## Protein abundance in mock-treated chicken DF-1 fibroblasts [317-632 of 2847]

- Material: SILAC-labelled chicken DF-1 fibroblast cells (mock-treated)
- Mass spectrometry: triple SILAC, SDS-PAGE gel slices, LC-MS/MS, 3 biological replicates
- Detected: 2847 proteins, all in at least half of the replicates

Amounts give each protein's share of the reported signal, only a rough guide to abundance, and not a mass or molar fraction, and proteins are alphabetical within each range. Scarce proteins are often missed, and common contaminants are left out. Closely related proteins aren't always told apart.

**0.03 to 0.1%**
ARCN1 (Coatomer subunit delta); BZW1 (eIF5-mimic protein 2); CAPN2 (Calpain-2 catalytic subunit); CAPZA2 (F-actin-capping protein subunit alpha-2); CDC37 (Hsp90 co-chaperone Cdc37); CFL2 (Cofilin-2); CMPK (UMP-CMP kinase); CSNK2A1 (Casein kinase II subunit alpha); EIF3M (Eukaryotic translation initiation factor 3 subunit M); EIF5A2 (Eukaryotic translation initiation factor 5A-2).
FEN1 (Flap endonuclease 1); GNAI2 (Guanine nucleotide-binding protein G(i) subunit alpha-2); HMGCS1 (Hydroxymethylglutaryl-CoA synthase, cytoplasmic); IGF2BP1 (Insulin-like growth factor 2 mRNA-binding protein 1); LAMP2 (Lysosome-associated membrane glycoprotein 2); MAPRE1 (Microtubule-associated protein RP/EB family member 1); MYO1C (Unconventional myosin-Ic); NP_001005830.1 (dual specificity mitogen-activated protein kinase kinase 1); NP_001006139.2 (DNA replication licensing factor MCM2); NP_001006175.2 (heat shock protein 75 kDa, mitochondrial).
NP_001006375.2 (translocon-associated protein subunit alpha precursor); NP_001006491.1 (proteasome subunit alpha type-3); NP_001006514.2 (lanosterol synthase); NP_001012800.2 (glutaminyl-tRNA synthetase); NP_001012937.2 (aspartyl aminopeptidase); NP_001019627.1 (vesicle-fusing ATPase isoform 3); NP_001026089.2 (cold shock domain-containing protein E1 isoform 1); NP_001026361.1 (26S proteasome regulatory subunit 6A); NP_001026427.2 (26S proteasome non-ATPase regulatory subunit 14); NP_001026563.1 (serine--tRNA ligase, cytoplasmic).
NP_001026571.1 (asparagine--tRNA ligase, cytoplasmic); NP_001165209.1 (copine-1); NP_001182725.2 (NADPH--cytochrome P450 reductase); NP_001244213.1 (actin-related protein 2/3 complex subunit 4); NP_001264372.1 (proteasome subunit alpha type-6); NP_001264608.1 (large ribosomal subunit protein uL11); NP_001264708.2 (acetyl-CoA acetyltransferase, mitochondrial); NP_001279000.1 (pyrroline-5-carboxylate reductase 1, mitochondrial); NP_001292399.1 (electron transfer flavoprotein subunit alpha, mitochondrial); NP_001383081.1 (peptidyl-prolyl cis-trans isomerase B precursor).
NP_001383201.1 (AP-2 complex subunit alpha-2 isoform 3); NP_001384328.1 (tyrosine--tRNA ligase, cytoplasmic); NP_989904.1 (filamin-C); NP_989972.1 (peptidyl-prolyl cis-trans isomerase FKBP3); NP_990139.1 (mitochondrial carrier homolog 2); NP_990348.1 (ras-related C3 botulinum toxin substrate 1); NP_990441.1 (DNA topoisomerase 1); PSMC1 (26S proteasome regulatory subunit 4); PSME3 (Proteasome activator complex subunit 3); RAB2A (Ras-related protein Rab-2A).
RAB5C (Ras-related protein Rab-5C); SEPTIN2 (Septin-2); SPTAN1 (Spectrin alpha chain, non-erythrocytic 1); TES (Testin); TXN (Thioredoxin); USP10 (Ubiquitin carboxyl-terminal hydrolase 10); XP_003642101.3 (vesicular integral-membrane protein VIP36 isoform X2); XP_004937428.4 (microtubule-associated protein 1B); XP_004942323.1 (STE20-like serine/threonine-protein kinase isoform X4); XP_015134364.1 (proteasome subunit alpha type-4 isoform X1).
XP_015136643.2 (microtubule-associated protein 4 isoform X1); XP_015138831.1 (reticulon-4 isoform X7); XP_015139477.1 (heterogeneous nuclear ribonucleoprotein U); XP_015141393.2 (MICOS complex subunit MIC60 isoform X2); XP_015148176.1 (26S proteasome non-ATPase regulatory subunit 7 isoform X1); XP_015149271.1 (40S ribosomal protein S14 isoform X1); XP_015150629.2 (septin-9 isoform X1); XP_015150779.2 (matrix-remodeling-associated protein 7); XP_015151502.2 (AP-2 complex subunit beta isoform X2); XP_015153222.2 (chloride intracellular channel protein 4 isoform X2).
XP_040506569.1 (eukaryotic translation initiation factor 2 subunit 2 isoform X1); XP_040508505.1 (protein S100-A4-like isoform X1); XP_040510654.1 (V-type proton ATPase catalytic subunit A isoform X1); XP_040551572.1 (plectin-like isoform X18); XP_040559567.1 (heterogeneous nuclear ribonucleoprotein A3 isoform X11); XP_046755966.1 (ras-related protein Rab-7a isoform X1); XP_046756047.1 (isoleucine--tRNA ligase, cytoplasmic isoform X2); XP_046756302.1 (sideroflexin-1 isoform X2); XP_046756335.1 (voltage-dependent anion-selective channel protein 1 isoform X1); XP_046758587.1 (cytospin-B isoform X4).
XP_046759404.1 (annexin A4); XP_046760914.1 (heterogeneous nuclear ribonucleoprotein A1 isoform X5); XP_046779011.1 (heterogeneous nuclear ribonucleoproteins A2/B1 isoform X8); XP_046795097.1 (40S ribosomal protein S7); XP_046797793.1 (eukaryotic translation initiation factor 5 isoform X1); XP_046798829.1 (adenosine kinase isoform X2); XP_046799550.1 (cytoplasmic dynein 1 intermediate chain 2 isoform X4); XP_414378.1 (transmembrane protein 43); XP_414511.2 (eukaryotic peptide chain release factor subunit 1); XP_414655.2 (heat shock 70 kDa protein 4).
XP_417486.2 (probable aminopeptidase NPEPL1); XP_418574.1 (kinesin-1 heavy chain isoform X1); XP_419079.2 (endoplasmic reticulum resident protein 44); XP_419150.1 (ubiquitin carboxyl-terminal hydrolase 14 isoform X1); XP_420181.1 (ribose-phosphate pyrophosphokinase 1 isoform X3); XP_420279.1 (sterol-4-alpha-carboxylate 3-dehydrogenase, decarboxylating); XP_421423.2 (dehydrogenase/reductase SDR family member 7); XP_421624.1 (eukaryotic translation initiation factor 3 subunit F); XP_422300.6 (nucleoprotein TPR isoform X3); XP_424048.3 (thimet oligopeptidase).
XP_424376.2 (DNA replication licensing factor MCM4); XP_426529.4 (sideroflexin-3); ZYX (Zyxin).

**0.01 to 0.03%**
AACS (Acetoacetyl-CoA synthetase); API5 (Apoptosis inhibitor 5); BZW2 (eIF5-mimic protein 1); CALM (Calmodulin); CAPZA1 (F-actin-capping protein subunit alpha-1); CARS1 (Cysteine--tRNA ligase, cytoplasmic); CDC42 (Cell division control protein 42 homolog); COPE (Coatomer subunit epsilon); CSRP1 (Cysteine and glycine-rich protein 1); CYB5A (Cytochrome b5); DDX1 (ATP-dependent RNA helicase DDX1); DDX6 (Probable ATP-dependent RNA helicase DDX6); DYNC1LI1 (Cytoplasmic dynein 1 light intermediate chain 1); EFTUD2 (116 kDa U5 small nuclear ribonucleoprotein component); EIF3H (Eukaryotic translation initiation factor 3 subunit H); EIF3J (Eukaryotic translation initiation factor 3 subunit J); ERP29 (Endoplasmic reticulum resident protein 29); GLG1 (Golgi apparatus protein 1); GOT1 (Aspartate aminotransferase, cytoplasmic); H2B-I/H2B-V/H2B-VIII (Histone H2B 1/2/3/4/6); HIBCH (3-hydroxyisobutyryl-CoA hydrolase, mitochondrial); HP1BP3 (Heterochromatin protein 1-binding protein 3); IARS2 (Isoleucine--tRNA ligase, mitochondrial); ILK (Scaffold protein ILK); ITGAV (Integrin alpha-V); KTN1 (Kinectin); LETM1 (Mitochondrial proton/calcium exchanger protein); MCM3 (DNA replication licensing factor MCM3).
MVP (Major vault protein); NMRAL1 (NmrA-like family domain-containing protein 1); NP_001005841.1 (dnaJ homolog subfamily A member 2); NP_001006183.1 (ran-specific GTPase-activating protein isoform 1); NP_001006243.1 (DNA replication licensing factor MCM5); NP_001006352.2 (ADP-ribosylation factor 1); NP_001006440.1 (ATP-binding cassette sub-family E member 1); NP_001006447.2 (COP9 signalosome complex subunit 4); NP_001006494.1 (26S proteasome regulatory subunit 10B); NP_001006511.1 (long-chain specific acyl-CoA dehydrogenase, mitochondrial); NP_001006527.3 (DNA replication licensing factor MCM6); NP_001006543.1 (phenylalanine--tRNA ligase beta subunit); NP_001006578.2 (succinyl-CoA:3-ketoacid coenzyme A transferase 1, mitochondrial); NP_001007840.1 (14-3-3 protein eta); NP_001007906.1 (proteasome subunit beta type-1); NP_001007954.1 (glutamate--cysteine ligase regulatory subunit); NP_001012558.2 (tubulin--tyrosine ligase-like protein 12); NP_001012562.1 (pyruvate dehydrogenase E1 component subunit alpha, somatic form, mitochondrial precursor); NP_001012853.2 (guanine nucleotide-binding protein G(I)/G(S)/G(T) subunit beta-1); NP_001025752.1 (cytochrome b5 type B); NP_001025803.1 (actin-related protein 2/3 complex subunit 1B); NP_001025899.1 (nicotinamide phosphoribosyltransferase); NP_001025933.3 (thioredoxin reductase 1, cytoplasmic isoform 1); NP_001026014.2 (serine/arginine-rich splicing factor 6); NP_001026019.2 (eukaryotic translation initiation factor 6); NP_001026029.1 (tumor protein D54); NP_001026330.2 (ATP-dependent RNA helicase DHX15); NP_001026554.2 (phosphopentomutase).
NP_001026570.1 (protein ERGIC-53 precursor); NP_001026618.1 (threonine--tRNA ligase 1, cytoplasmic); NP_001033585.1 (eukaryotic translation initiation factor 5B); NP_001034376.2 (acetyl-CoA acetyltransferase, cytosolic); NP_001072963.1 (actin-related protein 2/3 complex subunit 1A); NP_001073185.2 (xaa-Pro dipeptidase); NP_001093330.1 (eukaryotic translation initiation factor 4 gamma 2 isoform 1); NP_001129149.1 (eukaryotic peptide chain release factor GTP-binding subunit ERF3A); NP_001135862.1 (26S proteasome non-ATPase regulatory subunit 4); NP_001157867.1 (eukaryotic translation initiation factor 3 subunit I); NP_001185549.1 (pyruvate dehydrogenase E1 component subunit beta, mitochondrial); NP_001185571.1 (phosphatidylethanolamine-binding protein 1); NP_001230519.2 (aldo-keto reductase family 1, member B1-like); NP_001239006.1 (receptor expression-enhancing protein 5); NP_001244262.1 (large ribosomal subunit protein uL6); NP_001257591.1 (ras-related protein Rab-1A); NP_001264206.2 (ester hydrolase C11orf54 homolog); NP_001264498.1 (ERO1-like protein alpha precursor); NP_001264592.1 (large ribosomal subunit protein uL15); NP_001264826.1 (hydroxyacyl-coenzyme A dehydrogenase, mitochondrial); NP_001280170.1 (V-type proton ATPase subunit B); NP_001292544.2 (ubiquitin carboxyl-terminal hydrolase isozyme L5); NP_001305381.1 (signal recognition particle receptor subunit beta); NP_001308483.1 (dipeptidyl peptidase 1 precursor); NP_001308526.1 (large ribosomal subunit protein eL24); NP_001308528.1 (large ribosomal subunit protein uL14); NP_001341600.1 (calponin-3); NP_001376384.1 (vesicle-associated membrane protein-associated protein A isoform 1).
NP_001376401.1 (aldehyde dehydrogenase, mitochondrial); NP_001376489.1 (N-acetylgalactosamine-6-sulfatase precursor); NP_001382913.1 (hypoxia up-regulated protein 1 precursor); NP_001382957.1 (nestin); NP_001382961.1 (cell surface glycoprotein MUC18 isoform 1 precursor); NP_001383345.1 (protein arginine N-methyltransferase 5 isoform 5); NP_001383739.1 (matrin-3 isoform 1); NP_001383808.1 (histidine--tRNA ligase, cytoplasmic isoform 4); NP_001384144.1 (transmembrane emp24 domain-containing protein 10 isoform 2 precursor); NP_001384158.1 (C-1-tetrahydrofolate synthase, cytoplasmic isoform 2); NP_001385361.1 (caprin-1 isoform 2); NP_990156.2 (ubiquitin carboxyl-terminal hydrolase isozyme L3); NP_990381.1 (2,3-cyclic-nucleotide 3-phosphodiesterase); NP_990594.3 (poly); NP_990737.2 (Y-box-binding protein 3); NUDC (Nuclear migration protein nudC); OPA1 (Dynamin-like GTPase OPA1, mitochondrial); PGRMC1 (Membrane-associated progesterone receptor component 1); PLOD1 (Procollagen-lysine,2-oxoglutarate 5-dioxygenase 1); PPP2CA (Serine/threonine-protein phosphatase 2A catalytic subunit alpha isoform); PRKAR1A (cAMP-dependent protein kinase type I-alpha regulatory subunit); PRPF19 (Pre-mRNA-processing factor 19); PSMB5 (Proteasome subunit beta type-5); PTGES3 (Prostaglandin E synthase 3); RAB14 (Ras-related protein Rab-14); RAB6A (Ras-related protein Rab-6A); RPL22 (Large ribosomal subunit protein eL22); RPL27 (Large ribosomal subunit protein eL27).
RPL30 (Large ribosomal subunit protein eL30); RPS12 (Small ribosomal subunit protein eS12); RPS13 (Small ribosomal subunit protein uS15); SEC23A (Protein transport protein Sec23A); TFRC (Transferrin receptor protein 1); TWF2 (Twinfilin-2); VPS29 (Vacuolar protein sorting-associated protein 29); XP_001232700.2 (inorganic pyrophosphatase); XP_001234052.1 (40S ribosomal protein S25); XP_001235680.5 (adenylosuccinate synthetase isozyme 1 isoform X1); XP_003642584.5 (phosphopantothenate--cysteine ligase isoform X1); XP_004937833.1 (eukaryotic translation initiation factor 3 subunit D isoform X2); XP_004940900.2 (ADP/ATP translocase 2); XP_004942042.1 (CWF19-like protein 1); XP_004945343.1 (40S ribosomal protein S15a isoform X2); XP_015130883.2 (eIF-2-alpha kinase activator GCN1 isoform X1); XP_015131876.1 (UDP-glucuronosyltransferase 2A2 isoform X2); XP_015132180.1 (N-alpha-acetyltransferase 15, NatA auxiliary subunit); XP_015132668.2 (UDP-glucose:glycoprotein glucosyltransferase 1 isoform X4); XP_015133410.2 (heat shock protein 105 kDa isoform X1); XP_015134372.1 (isocitrate dehydrogenase); XP_015136877.2 (lanosterol 14-alpha demethylase isoform X1); XP_015137019.2 (programmed cell death 6-interacting protein isoform X1); XP_015140616.2 (ran GTPase-activating protein 1 isoform X1); XP_015141129.1 (eukaryotic translation initiation factor 4E isoform X1); XP_015142519.1 (cytoskeleton-associated protein 5 isoform X6); XP_015142684.1 (very-long-chain 3-oxoacyl-CoA reductase); XP_015143811.1 (protein transport protein Sec24C isoform X3).
XP_015146313.1 (far upstream element-binding protein 1 isoform X1); XP_015146755.2 (nuclear autoantigenic sperm protein isoform X1); XP_015147673.1 (protein unc-45 homolog A isoform X2); XP_015148874.2 (ADP-ribosylation factor 4 isoform X1); XP_015149322.1 (endoplasmic reticulum-Golgi intermediate compartment protein 1 isoform X2); XP_015151445.1 (CAP-Gly domain-containing linker protein 2 isoform X2); XP_015154094.1 (40S ribosomal protein S27); XP_015155406.1 (polypyrimidine tract-binding protein 1 isoform X1); XP_024998626.2 (S-adenosylmethionine synthase); XP_025006456.3 (nucleosome assembly protein 1-like 4 isoform X2); XP_025006966.1 (ras-related protein Rab-15 isoform X1); XP_025008199.1 (protein disulfide-isomerase A5 isoform X2); XP_025011502.1 (malectin isoform X2); XP_040503159.1 (heterogeneous nuclear ribonucleoprotein A0); XP_040507987.1 (platelet-activating factor acetylhydrolase IB subunit alpha2 isoform X2); XP_040508689.1 (ATP synthase F(0) complex subunit B1, mitochondrial); XP_040510835.1 (CD63 antigen); XP_040511027.1 (26S proteasome non-ATPase regulatory subunit 8 isoform X1); XP_040512775.2 (eukaryotic translation initiation factor 3 subunit C-like, partial); XP_040512781.1 (fructose-bisphosphate aldolase A); XP_040512883.1 (neutral alpha-glucosidase AB isoform X1, partial); XP_040513252.1 (eukaryotic translation initiation factor 3 subunit C-like); XP_040552486.1 (aspartyl/asparaginyl beta-hydroxylase isoform X7); XP_040554870.1 (general vesicular transport factor p115 isoform X8); XP_040555471.1 (palladin isoform X5); XP_040557965.1 (rho GTPase-activating protein 1 isoform X2); XP_040558316.1 (heterogeneous nuclear ribonucleoprotein H3 isoform X2); XP_040559308.1 (collagen alpha-3(VI) chain isoform X1).
XP_040559378.1 (prolyl endopeptidase FAP isoform X1); XP_040561584.1 (leucine-rich repeat-containing protein 15); XP_046754437.1 (profilin-2 isoform X3); XP_046755959.1 (60S ribosomal protein L32 isoform X1); XP_046757592.1 (proteasome subunit beta type-7 isoform X1); XP_046781718.1 (poly(U)-binding-splicing factor PUF60 isoform X4); XP_046796527.1 (acyl-coenzyme A thioesterase 9, mitochondrial isoform X3); XP_046796727.1 (aminoacyl tRNA synthase complex-interacting multifunctional protein 1 isoform X2); XP_046797453.1 (src substrate protein p85 isoform X11); XP_046797572.1 (nucleobindin-2 isoform X2); XP_046797578.1 (S-formylglutathione hydrolase isoform X1); XP_046798271.1 (stromal interaction molecule 1 isoform X10); XP_046798323.1 (catenin delta-1 isoform X1); XP_046798344.1 (serine/threonine-protein kinase PAK 1 isoform X1); XP_046798571.1 (fermitin family homolog 2 isoform X12); XP_046798766.1 (annexin A11 isoform X1); XP_046798922.1 (glutaredoxin-3 isoform X1); XP_046798941.1 (insulin-degrading enzyme isoform X4); XP_046799060.1 (nucleoplasmin-3); XP_046799518.1 (glutaminase kidney isoform, mitochondrial isoform X3); XP_046799827.1 (glycerol-3-phosphate dehydrogenase, mitochondrial isoform X1); XP_414325.6 (constitutive coactivator of PPAR-gamma-like protein 1 isoform X1); XP_414663.3 (leucine--tRNA ligase, cytoplasmic isoform X1); XP_415805.2 (pre-mRNA-processing-splicing factor 8); XP_415820.3 (60S ribosomal protein L23a isoform X1); XP_415836.2 (carboxypeptidase D); XP_416260.2 (probable ATP-dependent RNA helicase DDX17); XP_416300.2 (RNA-splicing ligase RtcB homolog).
XP_416717.5 (ATP synthase subunit O, mitochondrial isoform X1); XP_417093.3 (dolichyl-phosphate beta-glucosyltransferase isoform X1); XP_417127.1 (60S ribosomal protein L21 isoform X1); XP_417483.3 (cathepsin Z); XP_417777.2 (proteasome subunit beta type-2); XP_418310.5 (inositol monophosphatase 1 isoform X1); XP_418328.2 (2,4-dienoyl-CoA reductase [(3E)-enoyl-CoA-producing], mitochondrial); XP_420493.4 (bifunctional 3-phosphoadenosine 5-phosphosulfate synthase 1 isoform X2); XP_421250.1 (protein transport protein Sec23A); XP_421328.2 (legumain); XP_422637.3 (coatomer subunit beta); XP_422695.6 (procollagen-lysine,2-oxoglutarate 5-dioxygenase 2 isoform X2); XP_423130.5 (diphosphomevalonate decarboxylase); XP_424903.3 (40S ribosomal protein S23); XP_425591.2 (tripeptidyl-peptidase 2 isoform X2); XP_428540.3 (40S ribosomal protein S20); XP_428658.6 (transmembrane and ubiquitin-like domain-containing protein 1 isoform X1).